Title: SPTB, Spectrin beta chain, Sus scrofa

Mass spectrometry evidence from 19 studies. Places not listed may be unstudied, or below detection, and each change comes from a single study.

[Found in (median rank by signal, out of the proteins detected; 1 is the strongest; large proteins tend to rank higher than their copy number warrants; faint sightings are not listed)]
• endometrium [no. 110 of 5100 (1 study)]
• right atrium [no. 240 of 5200 (1 study)]
• right ventricle [no. 280 of 5000 (1 study)]
• left ventricle [no. 300 of 5000 (1 study)]
• left atrium [no. 310 of 5200 (1 study)]
• heart [no. 230 of 1400 (1 study)]
• lung [no. 420 of 4600 (1 study)]
• longissimus dorsi muscle [no. 460 of 5100 (1 study)]
• caudate nucleus [no. 600 of 5100 (1 study)]
• cerebral cortex [no. 700 of 4600 (1 study)]
• ileum [no. 610 of 3300 (1 study)]
• heart left ventricle [no. 580 of 2400 (2 studies, 390 to 780)]
• fermented sausage (Sus scrofa with Lactococcus lactis) [no. 540 of 1900 (1 study)]
• jejunum [no. 730 of 3500 (1 study)]
• duodenum [no. 820 of 3500 (1 study)]
• peripheral blood mononuclear cells [no. 830 of 2800 (1 study)]
• lung [no. 1100 of 4200 (2 studies, 910 to 1200)]
• blood plasma [no. 560 of 1000 (1 study)]
• skeletal muscle [no. 970 of 3000 (1 study)]
• lung upper lobe [no. 990 of 2900 (1 study)]
• proximal colon [no. 1100 of 3500 (1 study)]
• distal colon [no. 1100 of 3200 (1 study)]
• cecum [no. 1200 of 3500 (1 study)]
• vocal fold [no. 890 of 1600 (1 study)]
• heart [no. 1200 of 2400 (1 study)]
• lung lower lobe [no. 1400 of 3200 (1 study)]
• stomach pylorus [no. 1400 of 3000 (1 study)]
• stomach fundus [no. 1300 of 2400 (1 study)]
• pancreatic ductal organoids [no. 4600 of 8300 (1 study)]

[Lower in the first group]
• 6 months vs 0 months old, large-body Lijiang pigs — longissimus dorsi muscle of large-body Lijiang pigs — 2.2-fold (n=3)